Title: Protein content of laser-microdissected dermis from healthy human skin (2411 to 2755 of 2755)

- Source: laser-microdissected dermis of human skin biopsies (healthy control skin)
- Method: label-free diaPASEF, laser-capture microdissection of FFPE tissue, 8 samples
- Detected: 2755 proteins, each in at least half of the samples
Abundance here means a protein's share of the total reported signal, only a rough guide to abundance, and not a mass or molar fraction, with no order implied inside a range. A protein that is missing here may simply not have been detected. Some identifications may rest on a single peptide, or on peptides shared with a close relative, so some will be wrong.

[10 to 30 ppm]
- ABHD11 (sn-1-specific diacylglycerol lipase ABHD11)
- ABHD16A (Phosphatidylserine lipase ABHD16A)
- ABR (Active breakpoint cluster region-related protein)
- ACBD3 (Golgi resident protein GCP60)
- ACOX1 (Peroxisomal acyl-coenzyme A oxidase 1)
- ACSL4 (Long-chain-fatty-acid--CoA ligase 4)
- AFG2A (ATPase family gene 2 protein homolog A)
- AGTRAP (Type-1 angiotensin II receptor-associated protein)
- ALDH5A1 (Succinate-semialdehyde dehydrogenase, mitochondrial)
- APOL1 (Apolipoprotein L1)
- APOO (MICOS complex subunit MIC26)
- ARFGAP2 (ADP-ribosylation factor GTPase-activating protein 2)
- ARFGAP3 (ADP-ribosylation factor GTPase-activating protein 3)
- ARHGAP18 (Rho GTPase-activating protein 18)
- ARHGEF12 (Rho guanine nucleotide exchange factor 12)
- ARSA (Arylsulfatase A)
- ASL (Argininosuccinate lyase)
- ATG3 (Ubiquitin-like-conjugating enzyme ATG3)
- ATG7 (Ubiquitin-like modifier-activating enzyme ATG7)
- ATP13A1 (Endoplasmic reticulum transmembrane helix translocase)
- BCR (Breakpoint cluster region protein)
- BPGM (Bisphosphoglycerate mutase)
- BPNT1 (3'(2'),5'-bisphosphate nucleotidase 1)
- BRIX1 (Ribosome biogenesis protein BRX1 homolog)
- BST2 (Bone marrow stromal antigen 2)
- BTD (Biotinidase)
- BTF3 (Transcription factor BTF3)
- C11orf54 (Ester hydrolase C11orf54)
- C17orf58 (UPF0450 protein C17orf58)
- C1QTNF3 (Complement C1q tumor necrosis factor-related protein 3)
- CAB39L (Calcium-binding protein 39-like)
- CACNA2D1 (Voltage-dependent calcium channel subunit alpha-2/delta-1)
- CACYBP (Calcyclin-binding protein)
- CAMK1 (Calcium/calmodulin-dependent protein kinase type 1)
- CAMK2G (Calcium/calmodulin-dependent protein kinase type II subunit gamma)
- CAP2 (Adenylyl cyclase-associated protein 2)
- CAPN7 (Calpain-7)
- CCL19 (C-C motif chemokine 19)
- CD151 (CD151 antigen)
- CDK11B (Cyclin-dependent kinase 11B)
- CDS2 (Phosphatidate cytidylyltransferase 2)
- CFHR2 (Complement factor H-related protein 2)
- CHERP (Calcium homeostasis endoplasmic reticulum protein)
- CHMP7 (Charged multivesicular body protein 7)
- CIAPIN1 (Anamorsin)
- CLINT1 (Clathrin interactor 1)
- CLIP1 (CAP-Gly domain-containing linker protein 1)
- COMMD2 (COMM domain-containing protein 2)
- COMMD3 (COMM domain-containing protein 3)
- COMMD5 (COMM domain-containing protein 5)
- COPG2 (Coatomer subunit gamma-2)
- COPS8 (COP9 signalosome complex subunit 8)
- COQ5 (2-methoxy-6-polyprenyl-1,4-benzoquinol methylase, mitochondrial)
- COQ8A (Atypical kinase COQ8A, mitochondrial)
- CPM (Carboxypeptidase M)
- CPN2 (Carboxypeptidase N subunit 2)
- CPT2 (Carnitine O-palmitoyltransferase 2, mitochondrial)
- CSRP2 (Cysteine and glycine-rich protein 2)
- CTPS1 (CTP synthase 1)
- CTPS2 (CTP synthase 2)
- CTSC (Dipeptidyl peptidase 1)
- CUL4B (Cullin-4B)
- CUTC (Copper homeostasis protein cutC homolog)
- CYGB (Cytoglobin)
- CYP7B1 (Cytochrome P450 7B1)
- CYTH2 (Cytohesin-2)
- DBT (Lipoamide acyltransferase component of branched-chain alpha-keto acid dehydrogenase complex, mitochondrial)
- DCAF1 (DDB1- and CUL4-associated factor 1)
- DCAKD (Dephospho-CoA kinase domain-containing protein)
- DDX39A (ATP-dependent RNA helicase DDX39A)
- DENND4C (DENN domain-containing protein 4C)
- DFFA (DNA fragmentation factor subunit alpha)
- DHRS7B (Dehydrogenase/reductase SDR family member 7B)
- DNAJA1 (DnaJ homolog subfamily A member 1)
- DNAJA3 (DnaJ homolog subfamily A member 3, mitochondrial)
- DNAJB4 (DnaJ homolog subfamily B member 4)
- DOCK2 (Dedicator of cytokinesis protein 2)
- DOCK7 (Dedicator of cytokinesis protein 7)
- DPM1 (Dolichol-phosphate mannosyltransferase subunit 1)
- DPY30 (Protein dpy-30 homolog)
- DRAP1 (Dr1-associated corepressor)
- DTYMK (Thymidylate kinase)
- EBNA1BP2 (Probable rRNA-processing protein EBP2)
- EFNB1 (Ephrin-B1)
- EIF2AK2 (Interferon-induced, double-stranded RNA-activated protein kinase)
- EIF2B2 (Translation initiation factor eIF2B subunit beta)
- ELF1 (ETS-related transcription factor Elf-1)
- ELMO1 (Engulfment and cell motility protein 1)
- ENAH (Protein enabled homolog)
- ENPP1 (Ectonucleotide pyrophosphatase/phosphodiesterase family member 1)
- ENSA (Alpha-endosulfine)
- EPB41L1 (Band 4.1-like protein 1)
- ERC1 (ELKS/Rab6-interacting/CAST family member 1)
- ERO1A (ERO1-like protein alpha)
- EXOSC4 (Exosome complex component RRP41)
- F8A1 (40-kDa huntingtin-associated protein)
- FAF1 (FAS-associated factor 1)
- FBXL8 (F-box/LRR-repeat protein 8)
- FBXO7 (F-box only protein 7)
- FKBP11 (Peptidyl-prolyl cis-trans isomerase FKBP11)
- FNTA (Protein farnesyltransferase/geranylgeranyltransferase type-1 subunit alpha)
- FRMD8 (FERM domain-containing protein 8)
- GAR1 (H/ACA ribonucleoprotein complex subunit 1)
- GBF1 (Golgi-specific brefeldin A-resistance guanine nucleotide exchange factor 1)
- GHDC (GH3 domain-containing protein)
- GNL1 (Guanine nucleotide-binding protein-like 1)
- GOLGA4 (Golgin subfamily A member 4)
- GRWD1 (Glutamate-rich WD repeat-containing protein 1)
- GSTZ1 (Maleylacetoacetate isomerase)
- GUSB (Beta-glucuronidase)
- HACD3 (Very-long-chain (3R)-3-hydroxyacyl-CoA dehydratase 3)
- HBS1L (HBS1-like protein)
- HDAC6 (Protein deacetylase HDAC6)
- HDHD3 (Haloacid dehalogenase-like hydrolase domain-containing protein 3)
- HEXA (Beta-hexosaminidase subunit alpha)
- HSPH1 (Heat shock protein 105 kDa)
- HTT (Huntingtin)
- IFIT1 (Antiviral innate immune response effector IFIT1)
- IGFBP7 (Insulin-like growth factor-binding protein 7)
- IK (Protein Red)
- ILKAP (Integrin-linked kinase-associated serine/threonine phosphatase 2C)
- INHBE (Inhibin beta E chain)
- INPP1 (Inositol polyphosphate 1-phosphatase)
- IQSEC1 (IQ motif and SEC7 domain-containing protein 1)
- IRF6 (Interferon regulatory factor 6)
- ITGB3 (Integrin beta-3)
- KIF2A (Kinesin-like protein KIF2A)
- KPNA3 (Importin subunit alpha-4)
- LACTB (Serine beta-lactamase-like protein LACTB, mitochondrial)
- LCLAT1 (Lysocardiolipin acyltransferase 1)
- LECT2 (Leukocyte cell-derived chemotaxin-2)
- LHPP (Phospholysine phosphohistidine inorganic pyrophosphate phosphatase)
- LRRC15 (Leucine-rich repeat-containing protein 15)
- LYN (Tyrosine-protein kinase Lyn)
- LYPLA2 (Acyl-protein thioesterase 2)
- MAD1L1 (Mitotic spindle assembly checkpoint protein MAD1)
- MAP2 (Microtubule-associated protein 2)
- MAP2K1 (Dual specificity mitogen-activated protein kinase kinase 1)
- MCM3 (DNA replication licensing factor MCM3)
- MCM4 (DNA replication licensing factor MCM4)
- MDP1 (Magnesium-dependent phosphatase 1)
- MEMO1 (Protein MEMO1)
- METTL26 (Methyltransferase-like 26)
- MGAT1 (Alpha-1,3-mannosyl-glycoprotein 2-beta-N-acetylglucosaminyltransferase)
- MOB4 (MOB-like protein phocein)
- MOCS2 (Molybdopterin synthase catalytic subunit)
- MON1A (Vacuolar fusion protein MON1 homolog A)
- MON2 (Protein MON2 homolog)
- MPI (Mannose-6-phosphate isomerase)
- MRI1 (Methylthioribose-1-phosphate isomerase)
- MRPS34 (Small ribosomal subunit protein mS34)
- MT-ATP6 (ATP synthase F(0) complex subunit a)
- MTHFD1L (Monofunctional C1-tetrahydrofolate synthase, mitochondrial)
- MTM1 (Myotubularin)
- MTOR (Serine/threonine-protein kinase mTOR)
- MYO5A (Unconventional myosin-Va)
- NAGLU (Alpha-N-acetylglucosaminidase)
- NDRG3 (Protein NDRG3)
- NDUFB5 (NADH dehydrogenase [ubiquinone] 1 beta subcomplex subunit 5, mitochondrial)
- NDUFB9 (NADH dehydrogenase [ubiquinone] 1 beta subcomplex subunit 9)
- NDUFS8 (NADH dehydrogenase [ubiquinone] iron-sulfur protein 8, mitochondrial)
- NELFA (Negative elongation factor A)
- NELFB (Negative elongation factor B)
- NELFCD (Negative elongation factor C/D)
- NLRX1 (NLR family member X1)
- NOL6 (Nucleolar protein 6)
- NRBP1 (Nuclear receptor-binding protein)
- NT5C2 (Cytosolic purine 5'-nucleotidase)
- NUB1 (NEDD8 ultimate buster 1)
- NUBP1 (Cytosolic Fe-S cluster assembly factor NUBP1)
- NUBP2 (Cytosolic Fe-S cluster assembly factor NUBP2)
- NUDCD1 (NudC domain-containing protein 1)
- NUP214 (Nuclear pore complex protein Nup214)
- NUP35 (Nucleoporin NUP35)
- NUP43 (Nucleoporin Nup43)
- NXN (Nucleoredoxin)
- OPLAH (5-oxoprolinase)
- OSGEP (tRNA N6-adenosine threonylcarbamoyltransferase)
- PBDC1 (Protein PBDC1)
- PCNA (Proliferating cell nuclear antigen)
- PDE2A (cGMP-dependent 3',5'-cyclic phosphodiesterase)
- PDK3 ([Pyruvate dehydrogenase (acetyl-transferring)] kinase isozyme 3, mitochondrial)
- PDS5A (Sister chromatid cohesion protein PDS5 homolog A)
- PELP1 (Proline-, glutamic acid- and leucine-rich protein 1)
- PES1 (Pescadillo homolog)
- PGM2L1 (Glucose 1,6-bisphosphate synthase)
- PLCD1 (1-phosphatidylinositol 4,5-bisphosphate phosphodiesterase delta-1)
- PLCG1 (1-phosphatidylinositol 4,5-bisphosphate phosphodiesterase gamma-1)
- PLVAP (Plasmalemma vesicle-associated protein)
- PLXDC2 (Plexin domain-containing protein 2)
- PNPT1 (Polyribonucleotide nucleotidyltransferase 1, mitochondrial)
- POLR1C (DNA-directed RNA polymerases I and III subunit RPAC1)
- POLR2C (DNA-directed RNA polymerase II subunit RPB3)
- POLR2E (DNA-directed RNA polymerases I, II, and III subunit RPABC1)
- POLR2H (DNA-directed RNA polymerases I, II, and III subunit RPABC3)
- PPOX (Protoporphyrinogen oxidase)
- PPP1R13L (RelA-associated inhibitor)
- PPP6R3 (Serine/threonine-protein phosphatase 6 regulatory subunit 3)
- PRKACB (cAMP-dependent protein kinase catalytic subunit beta)
- PRPF40A (Pre-mRNA-processing factor 40 homolog A)
- PRRC2C (Protein PRRC2C)
- PSAP (Prosaposin)
- PSAT1 (Phosphoserine aminotransferase)
- PTMS (Parathymosin)
- PTPMT1 (Phosphatidylglycerophosphatase and protein-tyrosine phosphatase 1)
- PTRH2 (Peptidyl-tRNA hydrolase 2, mitochondrial)
- PUS1 (Pseudouridylate synthase 1 homolog)
- PXDN (Peroxidasin homolog)
- RAB13 (Ras-related protein Rab-13)
- RAB27B (Ras-related protein Rab-27B)
- RAB3D (Ras-related protein Rab-3D)
- RAB3GAP2 (Rab3 GTPase-activating protein non-catalytic subunit)
- RAB4A (Ras-related protein Rab-4A)
- RAI14 (Ankycorbin)
- RALGAPB (Ral GTPase-activating protein subunit beta)
- RANGAP1 (Ran GTPase-activating protein 1)
- RBM12B (RNA-binding protein 12B)
- RBM27 (RNA-binding protein 27)
- RBM42 (RNA-binding protein 42)
- RHOT1 (Mitochondrial Rho GTPase 1)
- RIN1 (Ras and Rab interactor 1)
- RMDN3 (Regulator of microtubule dynamics protein 3)
- RNF213 (E3 ubiquitin-protein ligase RNF213)
- RPL29 (Large ribosomal subunit protein eL29)
- RTN3 (Reticulon-3)
- SBF2 (Myotubularin-related protein 13)
- SCAF8 (SR-related and CTD-associated factor 8)
- SCAMP1 (Secretory carrier-associated membrane protein 1)
- SDR39U1 (Epimerase family protein SDR39U1)
- SEC13 (Protein SEC13 homolog)
- SEC63 (Translocation protein SEC63 homolog)
- SEH1L (Nucleoporin SEH1)
- SERPINA6 (Corticosteroid-binding globulin)
- SERPINE2 (Glia-derived nexin)
- SF3B4 (Splicing factor 3B subunit 4)
- SGCB (Beta-sarcoglycan)
- SHOC2 (Leucine-rich repeat protein SHOC-2)
- SIN3A (Paired amphipathic helix protein Sin3a)
- SLAIN2 (SLAIN motif-containing protein 2)
- SLC1A5 (Neutral amino acid transporter B(0))
- SLC3A2 (Amino acid transporter heavy chain SLC3A2)
- SMARCA2 (SWI/SNF-related matrix-associated actin-dependent regulator of chromatin subfamily A member 2)
- SMPD4 (Sphingomyelin phosphodiesterase 4)
- SMS (Spermine synthase)
- SMYD5 (Protein-lysine N-trimethyltransferase SMYD5)
- SNRPB2 (U2 small nuclear ribonucleoprotein B'')
- SNRPF (Small nuclear ribonucleoprotein F)
- SPPL2A (Signal peptide peptidase-like 2A)
- SRP54 (Signal recognition particle subunit SRP54)
- SRP72 (Signal recognition particle subunit SRP72)
- SRRM1 (Serine/arginine repetitive matrix protein 1)
- SSC5D (Soluble scavenger receptor cysteine-rich domain-containing protein SSC5D)
- STAG2 (Cohesin subunit SA-2)
- STEAP4 (Metalloreductase STEAP4)
- TAP1 (Antigen peptide transporter 1)
- TAP2 (Antigen peptide transporter 2)
- TBC1D17 (TBC1 domain family member 17)
- TBC1D5 (TBC1 domain family member 5)
- TBCC (Tubulin-specific chaperone C)
- TBCEL (Tubulin-specific chaperone cofactor E-like protein)
- THOC2 (THO complex subunit 2)
- THOC6 (THO complex subunit 6)
- TIPRL (TIP41-like protein)
- TMED1 (Transmembrane emp24 domain-containing protein 1)
- TMEM205 (Transmembrane protein 205)
- TMTC3 (Protein O-mannosyl-transferase TMTC3)
- TNPO2 (Transportin-2)
- TOMM20 (Mitochondrial import receptor subunit TOM20 homolog)
- TOMM34 (Mitochondrial import receptor subunit TOM34)
- TP53I3 (Quinone oxidoreductase PIG3)
- TXN2 (Thioredoxin, mitochondrial)
- TXNIP (Thioredoxin-interacting protein)
- UBE3A (Ubiquitin-protein ligase E3A)
- UBQLN1 (Ubiquilin-1)
- USP15 (Ubiquitin carboxyl-terminal hydrolase 15)
- USP47 (Ubiquitin carboxyl-terminal hydrolase 47)
- VBP1 (Prefoldin subunit 3)
- VEZF1 (Vascular endothelial zinc finger 1)
- VPS11 (Vacuolar protein sorting-associated protein 11 homolog)
- VPS18 (Vacuolar protein sorting-associated protein 18 homolog)
- VPS26C (Vacuolar protein sorting-associated protein 26C)
- VPS36 (Vacuolar protein-sorting-associated protein 36)
- VPS45 (Vacuolar protein sorting-associated protein 45)
- WASHC2A (WASH complex subunit 2A)
- WNK1 (Serine/threonine-protein kinase WNK1)
- XRN1 (5'-3' exoribonuclease 1)
- YLPM1 (YLP motif-containing protein 1)
- YY1 (Transcriptional repressor protein YY1)
- ZC3H11A (Zinc finger CCCH domain-containing protein 11A)
- ZC3HC1 (Zinc finger C3HC-type protein 1)

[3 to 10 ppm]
- ALCAM (CD166 antigen)
- B4GALT5 (Beta-1,4-galactosyltransferase 5)
- CDC42EP1 (Cdc42 effector protein 1)
- CLYBL (Citramalyl-CoA lyase, mitochondrial)
- COMMD7 (COMM domain-containing protein 7)
- EXOSC8 (Exosome complex component RRP43)
- GALNT16 (Polypeptide N-acetylgalactosaminyltransferase 16)
- GFM2 (Ribosome-releasing factor 2, mitochondrial)
- GGPS1 (Geranylgeranyl pyrophosphate synthase)
- GM2A (Ganglioside GM2 activator)
- GPX8 (Probable glutathione peroxidase 8)
- HDDC2 (5'-deoxynucleotidase HDDC2)
- IGSF8 (Immunoglobulin superfamily member 8)
- ITM2B (Integral membrane protein 2B)
- LGMN (Legumain)
- LRRC41 (Leucine-rich repeat-containing protein 41)
- MAP2K3 (Dual specificity mitogen-activated protein kinase kinase 3)
- MMS19 (MMS19 nucleotide excision repair protein homolog)
- MOXD1 (DBH-like monooxygenase protein 1)
- MROH1 (Maestro heat-like repeat-containing protein family member 1)
- MRPS27 (Small ribosomal subunit protein mS27)
- MT-CO3 (Cytochrome c oxidase subunit 3)
- MT-ND4 (NADH-ubiquinone oxidoreductase chain 4)
- NBAS (NBAS subunit of NRZ tethering complex)
- NCDN (Neurochondrin)
- NFATC2IP (NFATC2-interacting protein)
- NOC2L (Nucleolar complex protein 2 homolog)
- NOTCH2 (Neurogenic locus notch homolog protein 2)
- NPR2 (Atrial natriuretic peptide receptor 2)
- NTMT1 (N-terminal Xaa-Pro-Lys N-methyltransferase 1)
- OSBPL8 (Oxysterol-binding protein-related protein 8)
- OSBPL9 (Oxysterol-binding protein-related protein 9)
- OTULIN (Ubiquitin thioesterase otulin)
- PDHX (Pyruvate dehydrogenase protein X component, mitochondrial)
- PIK3R4 (Phosphoinositide 3-kinase regulatory subunit 4)
- PLCG2 (1-phosphatidylinositol 4,5-bisphosphate phosphodiesterase gamma-2)
- PPP2R5E (Serine/threonine-protein phosphatase 2A 56 kDa regulatory subunit epsilon isoform)
- PRKAB2 (5'-AMP-activated protein kinase subunit beta-2)
- PRP4K (Serine/threonine-protein kinase PRP4 homolog)
- PTCD3 (Small ribosomal subunit protein mS39)
- RAB6C (Ras-related protein Rab-6C)
- RILPL1 (RILP-like protein 1)
- RPL7L1 (Ribosomal protein uL30-like)
- RPP30 (Ribonuclease P protein subunit p30)
- RTCA (RNA 3'-terminal phosphate cyclase)
- SERPINA12 (Serpin A12)
- SRP68 (Signal recognition particle subunit SRP68)
- STX16 (Syntaxin-16)
- TBCE (Tubulin-specific chaperone E)
- TEX10 (Testis-expressed protein 10)
- VPS51 (Vacuolar protein sorting-associated protein 51 homolog)
- WDFY3 (WD repeat and FYVE domain-containing protein 3)
- XPO5 (Exportin-5)
- YIPF5 (Protein YIPF5)

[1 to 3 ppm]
- VIPAS39 (Spermatogenesis-defective protein 39 homolog)